Histone H1.0 (H1-0), Sus scrofa [A0A287BQW3]

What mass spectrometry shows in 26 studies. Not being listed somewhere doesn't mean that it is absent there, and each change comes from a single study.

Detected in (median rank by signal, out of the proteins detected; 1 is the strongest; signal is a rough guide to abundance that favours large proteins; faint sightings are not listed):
* longissimus dorsi muscle [#280 of 5100 (1 study)]
* lung [#310 of 6100 (1 study)]
* articular cartilage [#110 of 520 (1 study)]
* kidney [#280 of 3300 (1 study)]
* glomerulus [#220 of 1400 (1 study)]
* lung [#390 of 2800 (2 studies, 180 to 610)]
* heart [#400 of 2400 (1 study)]
* pancreas [#820 of 6500 (2 studies, 300 to 1300)]
* small intestine submucosa [#380 of 1300 (1 study)]
* heart left ventricle [#670 of 3500 (1 study)]
* fermented sausage (Sus scrofa with Lactococcus lactis) [#530 of 1900 (1 study)]
* breast [#660 of 2200 (1 study)]
* heart [#530 of 1400 (1 study)]
* pancreatic ductal organoids [#1400 of 8300 (1 study)]
* skeletal muscle [#980 of 3000 (1 study)]
* vocal fold [#830 of 1600 (1 study)]
* liver [#1500 of 3700 (2 studies, 470 to 2600)]
* caudate nucleus [#1900 of 5100 (1 study)]
* endometrium [#2200 of 5100 (1 study)]
* airway leukocytes [#1600 of 2400 (1 study)]
* anterior pituitary cells [#3100 of 6400 (1 study)]
* pituitary gland [#3600 of 6400 (1 study)]
* cerebral cortex [#3100 of 4600 (1 study)]

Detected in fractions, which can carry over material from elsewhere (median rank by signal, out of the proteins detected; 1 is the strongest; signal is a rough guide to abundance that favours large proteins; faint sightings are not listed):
* stomach, decellularized extracellular matrix [#170 of 660 (1 study)]

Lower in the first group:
* 240 days vs 60 days of age [backfat of Ningxiang barrow pigs]: 1.5-fold (n=3)